## Proteins in size-exclusion-isolated extracellular vesicles from the blood plasma of SARS-CoV-2-negative healthcare workers

Extracellular vesicles were isolated by size-exclusion chromatography from the citrated blood plasma of hospital healthcare workers who tested negative for SARS-CoV-2 by PCR. These people served as uninfected controls in a study of COVID-19 patients. Size-exclusion chromatography separates particles by size, so vesicles come out together with other large plasma particles and complexes, such as lipoproteins.

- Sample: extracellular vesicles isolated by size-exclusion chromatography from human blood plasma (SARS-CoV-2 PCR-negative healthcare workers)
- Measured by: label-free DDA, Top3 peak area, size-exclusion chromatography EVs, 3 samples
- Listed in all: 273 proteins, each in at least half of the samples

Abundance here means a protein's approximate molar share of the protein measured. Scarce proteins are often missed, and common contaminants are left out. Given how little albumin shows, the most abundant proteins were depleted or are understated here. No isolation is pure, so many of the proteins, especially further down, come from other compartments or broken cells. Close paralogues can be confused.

VWF: 16%, annotated in: secreted and extracellular space; APOC3: 12%, annotated in: secreted; C4BPA: 8.2%, annotated in: secreted; HBB: 5.6%; HPX: 4.9%, annotated in: secreted; FN1: 4.3%, annotated in: secreted and extracellular space; APOE: 3.5%, annotated in: secreted and extracellular space; APOC2: 3%, annotated in: secreted; S100A9: 2.5%, annotated in: secreted and cytoplasm; FBLN1: 2.3%, annotated in: secreted and extracellular space; CD5L: 2%, annotated in: secreted and cytoplasm; AHSG: 1.1%, annotated in: secreted; SERPINA3: 1%, annotated in: secreted; ITIH2: 0.97%, annotated in: secreted; HBA1: 0.96%; APOD: 0.94%, annotated in: secreted; CLU: 0.93%, annotated in: secreted and cytoplasm; LPA: 0.88%; HPR: 0.8%, annotated in: secreted; APOC1: 0.78%, annotated in: secreted; SERPINC1: 0.75%, annotated in: secreted and extracellular space; KNG1: 0.72%, annotated in: secreted and extracellular space; SAA4: 0.69%, annotated in: secreted.
GC: 0.67%, annotated in: secreted; APOA4: 0.63%, annotated in: secreted; ITIH1: 0.62%, annotated in: secreted; A1BG: 0.56%, annotated in: secreted; SERPING1: 0.55%, annotated in: secreted; VTN: 0.54%, annotated in: secreted and extracellular space; AZGP1: 0.53%, annotated in: secreted; LGALS3BP: 0.53%, annotated in: secreted and extracellular space; PRDX2: 0.52%, annotated in: cytoplasm; F2: 0.5%, annotated in: secreted and extracellular space; TUBB4A: 0.49%, annotated in: cytoplasm and cytoskeleton; AMBP: 0.49%, annotated in: secreted and endoplasmic reticulum; ITIH4: 0.49%, annotated in: secreted; HRG: 0.47%, annotated in: secreted; S100A8: 0.47%, annotated in: secreted and cytoplasm; GSN: 0.45%, annotated in: cytoplasm and cytoskeleton; UBA52: 0.44%, annotated in: cytoplasm and nucleus; APOH: 0.44%, annotated in: secreted; AQP1: 0.44%, annotated in: cell membrane; C4BPB: 0.44%, annotated in: secreted; SLC4A1: 0.43%, annotated in: cell membrane and basolateral cell membrane; PZP: 0.42%, annotated in: secreted; PROS1: 0.38%, annotated in: secreted.
FLNA: 0.37%, annotated in: cytoplasm and cell cortex; ACTN4: 0.33%, annotated in: nucleus and cytoplasm; AGT: 0.31%, annotated in: secreted; MYH9: 0.29%, annotated in: cytoplasm and cytoskeleton; PON1: 0.29%, annotated in: secreted and extracellular space; APOM: 0.29%, annotated in: secreted; APOL1: 0.29%, annotated in: secreted; CAT: 0.26%, annotated in: peroxisome; ITGA2B: 0.24%, annotated in: membrane; ORM2: 0.23%, annotated in: secreted; FCN3: 0.23%, annotated in: secreted; FGL1: 0.22%, annotated in: secreted; THBS1: 0.22%, annotated in: secreted and cell surface; YWHAZ: 0.21%, annotated in: cytoplasm and melanosome; PGLYRP2: 0.2%, annotated in: secreted and membrane; APCS: 0.19%, annotated in: secreted; PPIA: 0.19%, annotated in: cytoplasm and secreted; TLN1: 0.19%, annotated in: cell projection and ruffle membrane; MYL6: 0.19%; COL6A3: 0.18%, annotated in: secreted and extracellular space; PFN1: 0.17%, annotated in: cytoplasm and cytoskeleton; SPTA1: 0.17%, annotated in: cytoplasm and cytoskeleton; ITGB3: 0.16%, annotated in: cell membrane and cell projection.
PRG4: 0.16%, annotated in: secreted; VCL: 0.16%, annotated in: cell membrane and cell junction; SERPIND1: 0.15%; LRG1: 0.14%, annotated in: secreted; RAP1B: 0.13%, annotated in: cell membrane and cytoplasm; CFL1: 0.12%, annotated in: nucleus and cytoplasm; MBL2: 0.12%, annotated in: secreted; ACTN1: 0.12%, annotated in: cytoplasm and cytoskeleton; GP1BB: 0.11%, annotated in: membrane; GAPDH: 0.11%, annotated in: cytoplasm and cytosol; F12: 0.11%, annotated in: secreted; ALDOA: 0.1%, annotated in: cytoplasm and myofibril; SERPINF2: 0.1%, annotated in: secreted; ITIH3: 0.099%, annotated in: secreted; HSPA8: 0.098%, annotated in: cytoplasm and melanosome; IGHV3-38: 0.097%, annotated in: secreted and cell membrane; F5: 0.096%, annotated in: secreted; MASP1: 0.096%, annotated in: secreted; CTSD: 0.095%, annotated in: lysosome and melanosome; CALM3: 0.092%, annotated in: cytoplasm and cytoskeleton; TPM1: 0.091%, annotated in: cytoplasm and cytoskeleton; F13A1: 0.091%, annotated in: cytoplasm and secreted; TNC: 0.089%, annotated in: secreted and extracellular space.
FCGBP: 0.089%, annotated in: secreted; PON3: 0.087%, annotated in: secreted and extracellular space; EPB41: 0.085%, annotated in: cytoplasm and cytoskeleton; SPTB: 0.084%, annotated in: cytoplasm and cytoskeleton; YWHAE: 0.084%, annotated in: nucleus and cytoplasm; ANK1: 0.084%, annotated in: cytoplasm and cytoskeleton; GPX3: 0.083%, annotated in: secreted; KLKB1: 0.081%, annotated in: secreted; FERMT3: 0.08%, annotated in: cell projection and podosome; SLC2A1: 0.08%, annotated in: cell membrane and melanosome; SH3BGRL3: 0.079%, annotated in: cytoplasm and cytosol; SFTPB: 0.078%, annotated in: secreted and extracellular space; SAA1: 0.077%, annotated in: secreted; APOC4: 0.074%, annotated in: secreted; F13B: 0.073%, annotated in: secreted; CPN2: 0.072%, annotated in: secreted; CAP1: 0.068%, annotated in: cell membrane; SERPINA7: 0.068%, annotated in: secreted; SERPINF1: 0.065%, annotated in: secreted and melanosome; HBD: 0.063%; CALR: 0.063%, annotated in: endoplasmic reticulum and cytoplasm; PKM: 0.062%, annotated in: cytoplasm and nucleus; PCYOX1: 0.062%, annotated in: lysosome.
SOD1: 0.061%, annotated in: cytoplasm and nucleus; PDIA3: 0.061%, annotated in: endoplasmic reticulum and melanosome; RAB27B: 0.061%, annotated in: membrane and late endosome; SERPINA6: 0.059%, annotated in: secreted; SERPINA4: 0.058%, annotated in: secreted; TUBA4B: 0.058%, annotated in: cytoplasm and cytoskeleton; STOM: 0.058%, annotated in: cell membrane and cytoplasm; F9: 0.057%, annotated in: secreted; MYL12B: 0.053%; VCAN: 0.053%, annotated in: secreted and extracellular space; RBP4: 0.052%, annotated in: secreted; EPB42: 0.05%, annotated in: cell membrane and cytoplasm; PTPRJ: 0.048%, annotated in: cell membrane and cell projection; YWHAG: 0.048%, annotated in: cytoplasm and cytosol; LDHB: 0.047%, annotated in: cytoplasm and mitochondrion; CLEC3B: 0.044%, annotated in: secreted; LTF: 0.044%, annotated in: secreted and cytoplasmic granule; JUP: 0.044%, annotated in: cell junction and adherens junction; TPM4: 0.043%, annotated in: cytoplasm and cytoskeleton; TUBA4A: 0.042%, annotated in: cytoplasm and cytoskeleton; ANXA2: 0.041%, annotated in: secreted and extracellular space; OIT3: 0.041%, annotated in: nucleus; LBP: 0.041%, annotated in: secreted and cytoplasmic granule membrane.
SSC5D: 0.04%, annotated in: secreted and cytoplasm; HSPB1: 0.039%, annotated in: cytoplasm and nucleus; IGHV3-38-3: 0.036%, annotated in: secreted and cell membrane; GGCT: 0.035%; TPM3: 0.035%, annotated in: cytoplasm and cytoskeleton; MMRN1: 0.034%, annotated in: secreted; F8: 0.034%, annotated in: secreted and extracellular space; ADD2: 0.033%, annotated in: cytoplasm and cytoskeleton; ARHGDIB: 0.033%, annotated in: cytoplasm and cytosol; DMTN: 0.033%, annotated in: cytoplasm and cytosol; HSPA5: 0.033%, annotated in: endoplasmic reticulum and melanosome; CAVIN2: 0.033%, annotated in: cytoplasm and cytosol; ILK: 0.033%, annotated in: cell junction and focal adhesion; HABP2: 0.032%, annotated in: secreted; IGFALS: 0.031%, annotated in: secreted and extracellular space; HLA-A: 0.031%, annotated in: cell membrane and endoplasmic reticulum; RELN: 0.03%, annotated in: secreted and extracellular space; COLEC11: 0.03%, annotated in: secreted; RSU1: 0.03%; ACTB: 0.029%, annotated in: cytoplasm and cytoskeleton; PLEK: 0.029%; MASP2: 0.028%, annotated in: secreted; LCP1: 0.028%, annotated in: cytoplasm and cytoskeleton.
RHOA: 0.027%, annotated in: cell membrane and cytoplasm; CA1: 0.026%, annotated in: cytoplasm; PARVB: 0.026%, annotated in: cell junction and focal adhesion; ENO1: 0.026%, annotated in: cytoplasm and cell membrane; TUBA1A: 0.026%, annotated in: cytoplasm and cytoskeleton; GYPA: 0.025%, annotated in: cell membrane; GSTP1: 0.025%, annotated in: cytoplasm and mitochondrion; CD59: 0.025%, annotated in: cell membrane and secreted; APOF: 0.024%, annotated in: secreted; TAGLN2: 0.024%; CD36: 0.024%, annotated in: cell membrane and membrane raft; MSN: 0.024%, annotated in: cell membrane and cytoplasm; RHCE: 0.024%, annotated in: membrane; CPB2: 0.023%, annotated in: secreted; ADIPOQ: 0.023%, annotated in: secreted; LUM: 0.023%, annotated in: secreted and extracellular space; CLIC1: 0.023%, annotated in: nucleus and cytoplasm; HSP90AA1: 0.023%, annotated in: nucleus and cytoplasm; ARPC3: 0.021%, annotated in: cytoplasm and cytoskeleton; PTPRC: 0.021%, annotated in: cell membrane and membrane raft; RAB11B: 0.021%, annotated in: recycling endosome membrane and cytoplasmic vesicle; THBS4: 0.021%, annotated in: endoplasmic reticulum and sarcoplasmic reticulum; VCP: 0.021%, annotated in: cytoplasm and cytosol.
P4HB: 0.021%, annotated in: endoplasmic reticulum and melanosome; ARG1: 0.021%, annotated in: cytoplasm and cytoplasmic granule; B2M: 0.02%, annotated in: secreted and cell surface; MPP1: 0.02%, annotated in: cell membrane and cell projection; HSPA1A: 0.02%, annotated in: cytoplasm and nucleus; GP9: 0.019%, annotated in: membrane; FCN2: 0.019%, annotated in: secreted; GNB1: 0.019%; HBG1: 0.019%; YWHAB: 0.018%, annotated in: cytoplasm and melanosome; TPI1: 0.018%, annotated in: cytoplasm; TUBB: 0.018%, annotated in: cytoplasm and cytoskeleton; CPN1: 0.017%, annotated in: secreted and extracellular space; CAPZA1: 0.017%, annotated in: cytoplasm and cytoskeleton; ITGB1: 0.017%, annotated in: cell membrane and cell projection; SOD2: 0.016%, annotated in: mitochondrion; YWHAH: 0.016%; AFM: 0.016%, annotated in: secreted; CAPN1: 0.016%, annotated in: cytoplasm and cell membrane; SLC2A3: 0.015%, annotated in: cell membrane and perikaryon; PSME2: 0.015%; HLA-B: 0.015%, annotated in: cell membrane and endoplasmic reticulum; ATP5F1B: 0.015%, annotated in: mitochondrion.
PRDX6: 0.014%, annotated in: cytoplasm and lysosome; SRC: 0.014%, annotated in: cell membrane and mitochondrion; COL6A2: 0.014%, annotated in: secreted and extracellular space; GSTO1: 0.014%, annotated in: cytoplasm and cytosol; LDHA: 0.013%, annotated in: cytoplasm; ADD1: 0.013%, annotated in: cytoplasm and cytoskeleton; COLEC10: 0.013%, annotated in: secreted and Golgi; GYPC: 0.013%, annotated in: cell membrane; WDR1: 0.013%, annotated in: cytoplasm and cytoskeleton; H4C1: 0.012%, annotated in: nucleus and chromosome; GNAI2: 0.012%, annotated in: cytoplasm and cytoskeleton; ATP5F1A: 0.012%, annotated in: mitochondrion and cell membrane; YWHAQ: 0.012%, annotated in: cytoplasm; PGK1: 0.012%, annotated in: cytoplasm and cytosol; ACTR2: 0.012%, annotated in: cytoplasm and cytoskeleton; LCN2: 0.012%, annotated in: secreted and cytoplasmic granule lumen; GPLD1: 0.012%, annotated in: secreted; TUBA8: 0.012%, annotated in: cytoplasm and cytoskeleton; BTD: 0.011%, annotated in: secreted and extracellular space; PECAM1: 0.011%, annotated in: cell membrane and membrane raft; ARPC4: 0.0097%, annotated in: cytoplasm and cytoskeleton; SHBG: 0.0095%, annotated in: secreted; HGFAC: 0.0093%, annotated in: secreted.
PLTP: 0.0089%, annotated in: secreted and nucleus; CNDP1: 0.0086%, annotated in: secreted; PIGR: 0.0082%, annotated in: cell membrane and secreted; PROC: 0.0079%, annotated in: secreted and Golgi; CD84: 0.0078%, annotated in: cell membrane; F11R: 0.0077%, annotated in: cell junction and tight junction; NAP1L1: 0.0076%, annotated in: nucleus and melanosome; HSP90B1: 0.0074%, annotated in: endoplasmic reticulum and sarcoplasmic reticulum lumen; STIP1: 0.0074%, annotated in: cytoplasm and nucleus; SVEP1: 0.0073%, annotated in: secreted and nucleus; LTBP1: 0.0068%, annotated in: secreted and extracellular space; MST1: 0.0068%, annotated in: secreted; TUBB1: 0.0063%, annotated in: cytoplasm and cytoskeleton; EHD1: 0.0062%, annotated in: recycling endosome membrane and early endosome membrane; GDI1: 0.0061%, annotated in: cytoplasm and Golgi; ITGA2: 0.0059%, annotated in: membrane; FETUB: 0.0059%, annotated in: secreted; STXBP2: 0.0055%; CD14: 0.0054%, annotated in: cell membrane and secreted; ANXA1: 0.0053%, annotated in: nucleus and cytoplasm; NID1: 0.0049%, annotated in: secreted and extracellular space; CORO1A: 0.0048%, annotated in: cytoplasm and cytoskeleton; ITLN1: 0.0045%, annotated in: cell membrane and secreted.
COMP: 0.0044%, annotated in: secreted and extracellular space; COTL1: 0.0042%, annotated in: cytoplasm and cytoskeleton; ARF3: 0.0039%, annotated in: Golgi and cytoplasm; TMOD1: 0.0038%, annotated in: cytoplasm and cytoskeleton; F10: 0.0038%, annotated in: secreted; PROZ: 0.0037%, annotated in: secreted; F11: 0.0036%, annotated in: secreted; TFRC: 0.0036%, annotated in: cell membrane and melanosome; GP1BA: 0.0034%, annotated in: membrane; SERPINA10: 0.0032%, annotated in: secreted; GSDMA: 0.0029%, annotated in: cytoplasm and perinuclear region; TGFBI: 0.0029%, annotated in: secreted and extracellular space; ACTR3: 0.0027%, annotated in: cytoplasm and cytoskeleton; CAPZB: 0.0024%, annotated in: cytoplasm and cytoskeleton; GNB2: 0.0023%, annotated in: cytoplasm and perinuclear region; CLTC: 0.0022%, annotated in: cytoplasmic vesicle membrane and membrane; CANX: 0.0021%, annotated in: endoplasmic reticulum and mitochondrion; CETP: 0.0018%, annotated in: secreted; CORO1C: 0.0013%, annotated in: cell membrane and cell projection; DNM1L: 0.00091%, annotated in: cytoplasm and cytosol.

Plasma proteins and apolipoproteins lead the list, among them von Willebrand factor, apolipoproteins C-III and E, C4b-binding protein and hemopexin. This pattern is expected because lipoprotein particles and large plasma complexes co-elute with vesicles in size-exclusion chromatography. Hemoglobin chains, band 3 and aquaporin-1 point to material from red blood cells, while vesicle- and platelet-associated proteins such as RAB27B, fermitin-3, filamin-A and myosin-9 appear further down. Values are each protein's share of the total estimated molar amount, not absolute amounts.